Homo sapiens PRPS1L1 – Ribose-phosphate pyrophosphokinase 3

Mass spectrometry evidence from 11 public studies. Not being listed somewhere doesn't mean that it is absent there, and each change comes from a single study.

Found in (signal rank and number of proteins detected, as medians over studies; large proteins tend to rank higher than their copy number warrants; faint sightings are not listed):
Flp-In T-REx 293 cells [rank 760 of 8300 (1 study)]
OCI cells [rank 590 of 2900 (1 study)]
urinary bladder [rank 1200 of 4600 (1 study)]
786-O cells [rank 820 of 1600 (1 study)]
mature monocyte-derived dendritic cells [rank 1500 of 3800 (1 study)]
BJ fibroblasts [rank 1200 of 2500 (1 study)]
mature monocyte-derived dendritic cells (Homo sapiens with human herpesvirus 1) [rank 1500 of 3800 (1 study)]
monocyte-derived mature dendritic cells [rank 1600 of 3900 (1 study)]
monocyte-derived mature dendritic cells (Homo sapiens with Human alphaherpesvirus 1) [rank 1600 of 3900 (1 study)]
monocyte-derived mature dendritic cells (Homo sapiens with Human alphaherpesvirus 2) [rank 1700 of 3900 (1 study)]
tumor interstitial fluid [rank 1300 of 2200 (1 study)]
mature monocyte-derived dendritic cells (Homo sapiens with human herpesvirus 2) [rank 1900 of 3800 (1 study)]
kidney tubules [rank 3300 of 5000 (1 study)]

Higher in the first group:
iPSC 201B7 vs parental dermal fibroblasts [human induced pluripotent stem cells 201B7 vs human dermal fibroblasts HDF1388 in culture]: quantified only in iPSC (n=3)

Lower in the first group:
toxic epidermal necrolysis vs healthy skin [pan-cytokeratin-positive keratinocytes laser-microdissected from FFPE skin biopsies of people]: 2-fold (n=5)
Sertoli cell only syndrome vs obstructive azoospermia with normal spermatogenesis [formalin-fixed paraffin-embedded testis biopsies from men with azoospermia]: 3.2-fold (n=9)